# Arabidopsis thaliana PP2A8 (Protein PHLOEM PROTEIN 2-LIKE A8)

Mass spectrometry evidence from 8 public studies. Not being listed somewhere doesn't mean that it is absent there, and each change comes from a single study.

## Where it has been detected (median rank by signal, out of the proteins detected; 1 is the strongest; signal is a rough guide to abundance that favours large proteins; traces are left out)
root — no. 2400 of 6600 (5 studies, 720 to 4400)
seedling — no. 3900 of 6000 (2 studies, 3800 to 3900)

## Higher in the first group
Arabidopsis thaliana Col-0 plants; nitrogen starvation vs control with nitrogen: 11-fold (n=4)
Arabidopsis thaliana plants; nitrogen starvation vs control with nitrogen, in atg5 knockout: 30-fold (n=4)
Arabidopsis thaliana plants; nitrogen starvation vs control with nitrogen, in atg7 knockout: 34-fold (n=4)
Arabidopsis thaliana plants; nitrogen starvation vs control with nitrogen, in atg8 nine-gene mutant: 54-fold (n=4)

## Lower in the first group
roots of 11-day-old Arabidopsis thaliana seedlings; 10 mM KNO3 vs 1 mM KNO3, in Col-0 wild type: 2.5-fold (n=4)
roots of 11-day-old Arabidopsis thaliana seedlings; 10 mM KNO3 vs 1 mM KNO3, in nlp7 mutant: 1.8-fold (n=4)
roots of 11-day-old Arabidopsis thaliana seedlings; 10 mM KNO3 vs 1 mM KNO3, in anac mutant: 2.4-fold (n=3)